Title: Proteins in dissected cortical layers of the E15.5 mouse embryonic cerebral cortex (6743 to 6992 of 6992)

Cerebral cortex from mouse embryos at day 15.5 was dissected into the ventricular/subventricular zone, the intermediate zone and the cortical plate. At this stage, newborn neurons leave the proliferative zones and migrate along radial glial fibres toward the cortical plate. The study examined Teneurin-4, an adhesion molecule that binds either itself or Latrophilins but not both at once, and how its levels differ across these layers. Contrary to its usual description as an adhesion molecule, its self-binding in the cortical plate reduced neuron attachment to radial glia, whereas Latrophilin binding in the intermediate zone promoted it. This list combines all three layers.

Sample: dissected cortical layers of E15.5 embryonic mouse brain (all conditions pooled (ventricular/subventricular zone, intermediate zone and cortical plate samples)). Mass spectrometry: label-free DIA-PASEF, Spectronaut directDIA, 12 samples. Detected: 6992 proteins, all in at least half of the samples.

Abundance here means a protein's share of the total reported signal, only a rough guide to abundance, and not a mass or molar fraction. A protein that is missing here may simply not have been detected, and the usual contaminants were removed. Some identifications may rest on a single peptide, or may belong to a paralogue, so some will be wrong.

Rnf168 [Q80XJ2]: 3.9 ppm, seen in 10 of 12; Camkk1 [Q8VBY2]: 3.9 ppm, seen in 11 of 12; Pphln1 [G3UWD4]: 3.9 ppm, seen in 11 of 12; B9d2 [Q3UK10]: 3.9 ppm, seen in 10 of 12; Clu [Q06890]: 3.9 ppm, seen in 11 of 12; Rap1gap [A2ALS5]: 3.9 ppm; Rad51c [Q924H5]: 3.9 ppm, seen in 11 of 12; Tet3 [Q8BG87]: 3.9 ppm, seen in 11 of 12; Chst2 [Q80WV3]: 3.9 ppm, seen in 11 of 12; Cwc22 [Q8C5N3]: 3.9 ppm; Btbd17 [Q9DB72]: 3.9 ppm; Eapp [Q5BU09]: 3.8 ppm; Map7d2 [A2AG50]: 3.8 ppm, seen in 8 of 12; Jak2 [Q62120]: 3.8 ppm, seen in 8 of 12; Nckipsd [Q9ESJ4]: 3.8 ppm, seen in 11 of 12; Arid4a [F8VPQ2]: 3.8 ppm, seen in 10 of 12; Ndufaf6 [A2AIL4]: 3.8 ppm, seen in 11 of 12; Pml [Q60953]: 3.8 ppm; Rnf216 [P58283]: 3.8 ppm, seen in 11 of 12; Slc12a4 [Q9JIS8]: 3.8 ppm, seen in 10 of 12; Nusap1 [Q9ERH4]: 3.8 ppm, seen in 9 of 12; Ubac1 [Q8VDI7]: 3.7 ppm, seen in 11 of 12; Alg1 [Q921Q3]: 3.7 ppm, seen in 10 of 12; Kif3c [O35066]: 3.7 ppm, seen in 9 of 12; Ahsg [P29699]: 3.7 ppm, seen in 11 of 12; Usp33 [Q8R5K2]: 3.7 ppm; Ppan [Q91YU8]: 3.7 ppm, seen in 11 of 12; Sema6d [Q76KF0]: 3.7 ppm, seen in 10 of 12; Znf385a [Q8VD12]: 3.7 ppm, seen in 9 of 12.
1700001J03Rik [Q80ZR8]: 3.7 ppm, seen in 10 of 12; Ifitm2 [Q99J93]: 3.7 ppm, seen in 10 of 12; Atrip [Q8BMG1]: 3.7 ppm, seen in 11 of 12; Ggnbp2 [Q5SV77]: 3.7 ppm, seen in 11 of 12; Kctd2 [A2A9V9]: 3.7 ppm; Rsbn1 [Q80T69]: 3.7 ppm; Miga1 [Q4QQM5]: 3.6 ppm, seen in 10 of 12; Asnsd1 [Q8BFS9]: 3.6 ppm, seen in 8 of 12; Sh2d3c [Q9QZS8]: 3.6 ppm, seen in 11 of 12; Arhgap23 [B1AQY2]: 3.6 ppm; Slc35b4 [Q8CIA5]: 3.6 ppm, seen in 7 of 12; Sclt1 [G5E861]: 3.6 ppm, seen in 9 of 12; Mtfmt [Q9D799]: 3.6 ppm, seen in 6 of 12; Gspt2 [Q149F3]: 3.6 ppm, seen in 10 of 12; Btd [Q8CIF4]: 3.5 ppm, seen in 10 of 12; Tead1 [P30051]: 3.5 ppm, seen in 11 of 12; Mpp7 [Q8BVD5]: 3.5 ppm; Habp4 [Q9JKS5]: 3.5 ppm, seen in 9 of 12; Zcrb1 [Q9CZ96]: 3.5 ppm, seen in 11 of 12; Polr1a [O35134]: 3.5 ppm, seen in 11 of 12; Rbm19 [Q8R3C6]: 3.5 ppm, seen in 10 of 12; Atg13 [Q91YI1]: 3.5 ppm, seen in 8 of 12; Tmcc2 [Q80W04]: 3.5 ppm, seen in 11 of 12; Klf13 [Q9JJZ6]: 3.5 ppm, seen in 11 of 12; Ptpn4 [Q9WU22]: 3.5 ppm, seen in 9 of 12; Pusl1 [A2ADA5]: 3.5 ppm, seen in 10 of 12; Pank1 [Q8K4K6]: 3.5 ppm, seen in 10 of 12; Chsy1 [Q6ZQ11]: 3.5 ppm, seen in 7 of 12; Cdca5 [Q9CPY3]: 3.5 ppm, seen in 6 of 12.
Pknox1 [O70477]: 3.5 ppm, seen in 7 of 12; Akr1c19 [G3X9Y6]: 3.4 ppm; Gon7 [P0C8B4]: 3.4 ppm, seen in 10 of 12; Rlim [Q9WTV7]: 3.4 ppm, seen in 9 of 12; E2f3 [O35261]: 3.4 ppm, seen in 9 of 12; Sash1 [P59808]: 3.4 ppm, seen in 11 of 12; Srp54c [E9PXC0]: 3.4 ppm, seen in 8 of 12; Akr1b8 [P45377]: 3.4 ppm, seen in 8 of 12; Usp30 [Q3UN04]: 3.4 ppm, seen in 11 of 12; Ston2 [Q8BZ60]: 3.4 ppm, seen in 9 of 12; Lrfn5 [Q8BXA0]: 3.4 ppm, seen in 6 of 12; Nbr1 [P97432]: 3.4 ppm, seen in 11 of 12; Gm5678 [A0A1B0GRG8]: 3.4 ppm, seen in 9 of 12; Echdc2 [Q3TLP5]: 3.3 ppm, seen in 11 of 12; Klhl42 [Q8BFQ9]: 3.3 ppm, seen in 8 of 12; Ttk [P35761]: 3.3 ppm, seen in 9 of 12; Cnp [P16330]: 3.3 ppm, seen in 11 of 12; Cic [Q924A2]: 3.3 ppm, seen in 11 of 12; Prorp [Q8JZY4]: 3.3 ppm; Elf2 [Q9JHC9]: 3.3 ppm; Tnrc6a [Q3UHK8]: 3.3 ppm, seen in 8 of 12; Utrn [E9Q6R7]: 3.3 ppm, seen in 9 of 12; Ap1g2 [O88512]: 3.3 ppm, seen in 10 of 12; Zhx3 [Q8C0Q2]: 3.3 ppm; Gtf2ird1 [Q9JI57]: 3.3 ppm, seen in 8 of 12; Riok2 [Q9CQS5]: 3.2 ppm, seen in 11 of 12; Cenpq [Q9CPQ5]: 3.2 ppm, seen in 11 of 12; Sfmbt1 [Q9JMD1]: 3.2 ppm, seen in 11 of 12; Luzp1 [Q8R4U7]: 3.2 ppm, seen in 10 of 12.
Ap5b1 [Q3TAP4]: 3.2 ppm, seen in 8 of 12; Spg11 [Q3UHA3]: 3.2 ppm, seen in 9 of 12; Polr1g [Q76KJ5]: 3.1 ppm, seen in 8 of 12; Znf579 [Q80VM4]: 3.1 ppm, seen in 11 of 12; Rbfox1 [Q9JJ43]: 3.1 ppm, seen in 9 of 12; Orc6 [Q9WUJ8]: 3.1 ppm, seen in 8 of 12; Depdc5 [P61460]: 3.1 ppm; Nptx1 [Q62443]: 3.1 ppm; Xkr4 [Q5GH67]: 3.1 ppm, seen in 9 of 12; Them6 [Q80ZW2]: 3.1 ppm, seen in 7 of 12; Tanc1 [Q0VGY8]: 3.1 ppm; Col4a1 [P02463]: 3.1 ppm, seen in 7 of 12; Antxr1 [Q9CZ52]: 3.1 ppm, seen in 8 of 12; Jun [P05627]: 3.1 ppm, seen in 6 of 12; Sh3gl3 [Q62421]: 3.1 ppm, seen in 7 of 12; Txnip [Q8BG60]: 3 ppm, seen in 8 of 12; Chd6 [A3KFM7]: 3 ppm, seen in 9 of 12; Pax6 [P63015]: 3 ppm, seen in 7 of 12; U2af1l4 [Q8BGJ9]: 3 ppm; Ecd [Q9CS74]: 3 ppm; Ajuba [Q91XC0]: 3 ppm, seen in 7 of 12; Ap5z1 [Q3U829]: 3 ppm, seen in 11 of 12; Cfap45 [Q9D9U9]: 2.9 ppm, seen in 9 of 12; Ap5s1 [A2ANC6]: 2.9 ppm, seen in 11 of 12; Mcee [Q9D1I5]: 2.9 ppm, seen in 10 of 12; Nmnat1 [Q9EPA7]: 2.9 ppm, seen in 6 of 12; Ska3 [Q8C263]: 2.9 ppm, seen in 7 of 12; Garem2 [Q6PAJ3]: 2.9 ppm, seen in 11 of 12; Cep63 [Q3UPP8]: 2.9 ppm, seen in 8 of 12.
Chek2 [Q9Z265]: 2.9 ppm, seen in 9 of 12; Banp [Q8VBU8]: 2.9 ppm, seen in 10 of 12; Cep55 [Q8BT07]: 2.9 ppm, seen in 8 of 12; Carmil2 [Q3V3V9]: 2.9 ppm, seen in 10 of 12; Uhrf1bp1 [B2KF50]: 2.8 ppm, seen in 9 of 12; Ahi1 [Q8K3E5]: 2.8 ppm, seen in 9 of 12; Ccdc102a [Q3TMW1]: 2.8 ppm, seen in 7 of 12; Trim38 [Q5SZ99]: 2.8 ppm, seen in 8 of 12; Bcl2l11 [O54918]: 2.8 ppm, seen in 8 of 12; Vezf1 [Q5SXC4]: 2.8 ppm, seen in 11 of 12; Paqr4 [Q9JJE4]: 2.8 ppm, seen in 9 of 12; Mthfsd [Q3URQ7]: 2.8 ppm, seen in 11 of 12; Bloc1s6 [Q9R0C0]: 2.8 ppm, seen in 9 of 12; Alg3 [Q8K2A8]: 2.8 ppm, seen in 11 of 12; Stoml1 [Q8CI66]: 2.7 ppm, seen in 8 of 12; Zmym1 [A2A7T8]: 2.7 ppm, seen in 8 of 12; Rrp7a [Q9D1C9]: 2.7 ppm, seen in 8 of 12; Pramel29 [A2A958]: 2.7 ppm, seen in 10 of 12; Ptprk [P35822]: 2.7 ppm; Chd9 [Q8BYH8]: 2.7 ppm, seen in 8 of 12; Mettl6 [Q8BVH9]: 2.7 ppm, seen in 11 of 12; Nrxn3 [Q6P9K9]: 2.7 ppm, seen in 9 of 12; Wipf3 [P0C7L0]: 2.7 ppm, seen in 10 of 12; Slc36a4 [Q8CH36]: 2.7 ppm, seen in 11 of 12; Phlpp2 [Q8BXA7]: 2.7 ppm, seen in 11 of 12; Cacna2d3 [Q9Z1L5]: 2.7 ppm, seen in 9 of 12; Tmem163 [Q8C996]: 2.7 ppm, seen in 9 of 12; Pafah2 [Q8VDG7]: 2.7 ppm, seen in 11 of 12; Ptpdc1 [Q6NZK8]: 2.6 ppm, seen in 6 of 12.
Acsl5 [Q8JZR0]: 2.6 ppm, seen in 9 of 12; Setd2 [E9Q5F9]: 2.6 ppm, seen in 10 of 12; Sh3bp5l [Q99LH9]: 2.6 ppm, seen in 10 of 12; Setd1b [Q8CFT2]: 2.6 ppm, seen in 7 of 12; Msl2 [Q69ZF8]: 2.6 ppm, seen in 11 of 12; Tspyl5 [Q69ZB3]: 2.6 ppm, seen in 10 of 12; Rnf141 [Q99MB7]: 2.6 ppm, seen in 11 of 12; Rims1 [Q99NE5]: 2.5 ppm, seen in 6 of 12; Dvl1 [P51141]: 2.5 ppm, seen in 9 of 12; Kirrel1 [Q80W68]: 2.5 ppm, seen in 7 of 12; Pms1 [Q8K119]: 2.5 ppm, seen in 9 of 12; Cln6 [D6RE34]: 2.5 ppm, seen in 7 of 12; Mrm3 [Q5ND52]: 2.5 ppm, seen in 8 of 12; Jmjd8 [Q3TA59]: 2.5 ppm, seen in 9 of 12; Plpp6 [Q9D4F2]: 2.5 ppm, seen in 9 of 12; Stk11ip [Q3TAA7]: 2.5 ppm, seen in 8 of 12; Tlk1 [Q8C0V0]: 2.5 ppm, seen in 10 of 12; Anapc10 [Q8K2H6]: 2.5 ppm, seen in 9 of 12; Dusp12 [Q9D0T2]: 2.4 ppm, seen in 9 of 12; Pard6a [Q9Z101]: 2.4 ppm, seen in 8 of 12; Lpcat4 [Q6NVG1]: 2.4 ppm, seen in 9 of 12; Tmtc4 [Q8BG19]: 2.4 ppm, seen in 9 of 12; Sik2 [Q8CFH6]: 2.4 ppm, seen in 8 of 12; Fut8 [Q9WTS2]: 2.4 ppm, seen in 10 of 12; Znf704 [Q9ERQ3]: 2.4 ppm, seen in 8 of 12; Pipox [Q9D826]: 2.4 ppm, seen in 9 of 12; Vgll4 [Q80V24]: 2.3 ppm, seen in 6 of 12; Wdcp [A0A1Y7VJP4]: 2.3 ppm, seen in 6 of 12; Slc17a6 [Q8BLE7]: 2.3 ppm, seen in 6 of 12.
Q8BGC1 (UPF0489 protein C5orf22 homolog): 2.3 ppm, seen in 9 of 12; Gm1604b [Q3TRG0]: 2.3 ppm, seen in 10 of 12; Agtpbp1 [Q641K1]: 2.2 ppm, seen in 10 of 12; Padi3 [Q9Z184]: 2.2 ppm, seen in 10 of 12; Mis12 [Q9CY25]: 2.2 ppm, seen in 7 of 12; Plppr2 [Q8VCY8]: 2.2 ppm; Polr3b [P59470]: 2.2 ppm, seen in 9 of 12; Nsun5 [Q8K4F6]: 2.2 ppm, seen in 10 of 12; Uaca [Q8CGB3]: 2.2 ppm, seen in 10 of 12; Inpp5e [Q9JII1]: 2.2 ppm, seen in 6 of 12; Spry3 [Q3UUD2]: 2.1 ppm, seen in 10 of 12; Creg1 [O88668]: 2.1 ppm, seen in 8 of 12; Flrt1 [Q6RKD8]: 2.1 ppm, seen in 10 of 12; Hmox1 [P14901]: 2.1 ppm, seen in 7 of 12; Hmbox1 [Q8BJA3]: 2 ppm, seen in 6 of 12; Mink1 [Q9JM52]: 2 ppm, seen in 10 of 12; Lratd2 [D3YXJ5]: 2 ppm, seen in 9 of 12; Shc3 [Q61120]: 2 ppm, seen in 9 of 12; Clcn7 [O70496]: 1.9 ppm; Stx2 [Q00262]: 1.9 ppm, seen in 10 of 12; Ctbs [Q8R242]: 1.9 ppm, seen in 8 of 12; Znf521 [Q6KAS7]: 1.9 ppm, seen in 7 of 12; Pdpn [Q62011]: 1.9 ppm, seen in 6 of 12; Rgs10 [Q9CQE5]: 1.9 ppm, seen in 8 of 12; Cox10 [Q8CFY5]: 1.8 ppm, seen in 9 of 12; Fgfr3 [Q61851]: 1.8 ppm, seen in 7 of 12; Klf12 [O35738]: 1.8 ppm, seen in 10 of 12; C2cd2 [E9Q3C1]: 1.8 ppm, seen in 9 of 12; Slc36a1 [Q8K4D3]: 1.8 ppm, seen in 9 of 12.
Bbs9 [Q811G0]: 1.8 ppm, seen in 10 of 12; Nt5dc1 [Q8C5P5]: 1.7 ppm, seen in 8 of 12; Mms22l [B1AUR6]: 1.7 ppm, seen in 6 of 12; Grm5 [Q3UVX5]: 1.7 ppm, seen in 7 of 12; Gtpbp3 [Q923K4]: 1.7 ppm, seen in 9 of 12; Itsn2 [Q9Z0R6]: 1.7 ppm, seen in 6 of 12; Gas2 [P11862]: 1.6 ppm, seen in 9 of 12; Dnajc28 [Q8VCE1]: 1.6 ppm, seen in 7 of 12; Gpsm2 [Q8VDU0]: 1.6 ppm, seen in 6 of 12; Nin [Q61043]: 1.6 ppm, seen in 6 of 12; Neu4 [Q8BZL1]: 1.6 ppm, seen in 7 of 12; Micu1 [Q8VCX5]: 1.5 ppm, seen in 6 of 12; Lmbrd2 [Q8C561]: 1.5 ppm, seen in 7 of 12; Yif1a [Q91XB7]: 1.5 ppm, seen in 6 of 12; Nek3 [Q9R0A5]: 1.5 ppm, seen in 7 of 12; Flywch1 [Q8CI03]: 1.5 ppm, seen in 9 of 12; Fmo4 [Q8VHG0]: 1.4 ppm, seen in 7 of 12; Lrrc7 [Q80TE7]: 1.4 ppm, seen in 7 of 12; Crtc3 [Q91X84]: 1.4 ppm, seen in 7 of 12; Asphd1 [Q2TA57]: 1.3 ppm, seen in 8 of 12; Zbtb12 [Q9Z150]: 1.3 ppm, seen in 6 of 12; B3galt1 [O54904]: 1.3 ppm, seen in 6 of 12; Usp21 [Q9QZL6]: 1.3 ppm, seen in 6 of 12; Stum [Q0VBF8]: 1.3 ppm, seen in 6 of 12; Fam171a1 [A2ATK9]: 1.3 ppm, seen in 7 of 12; Phf12 [Q5SPL2]: 1.3 ppm, seen in 7 of 12; Ell [O08856]: 1.3 ppm, seen in 6 of 12; Cln8 [Q9QUK3]: 1.3 ppm, seen in 8 of 12; Rhod [P97348]: 1.3 ppm, seen in 6 of 12.
Chrnb2 [Q9ERK7]: 1.3 ppm, seen in 6 of 12; Gm20695 [H3BLK7]: 1.3 ppm, seen in 7 of 12; Dab2 [P98078]: 1.2 ppm, seen in 6 of 12; Cavin1 [O54724]: 1.2 ppm, seen in 6 of 12; Tenm1 [Q9WTS4]: 1.2 ppm, seen in 6 of 12; Map2k5 [Q9WVS7]: 1.2 ppm, seen in 9 of 12; Stk32b [Q9JJX8]: 1.2 ppm, seen in 6 of 12; Gucy1a2 [F8VQK3]: 1.1 ppm, seen in 8 of 12; Casp8 [O89110]: 1.1 ppm, seen in 6 of 12; Satb1 [Q60611]: 1.1 ppm, seen in 7 of 12; Maf1 [Q9D0U6]: 1 ppm, seen in 7 of 12; Nudt7 [Q99P30]: 0.92 ppm, seen in 7 of 12; Pde1c [Q64338]: 0.9 ppm, seen in 7 of 12; Fpgs [P48760]: 0.83 ppm, seen in 6 of 12; Ccdc82 [Q6PG04]: 0.79 ppm, seen in 8 of 12; Polr3gl [Q8R0C0]: 0.74 ppm, seen in 6 of 12; Saysd1 [Q8K190]: 0.71 ppm, seen in 6 of 12; Gstcd [Q5RL51]: 0.54 ppm, seen in 7 of 12.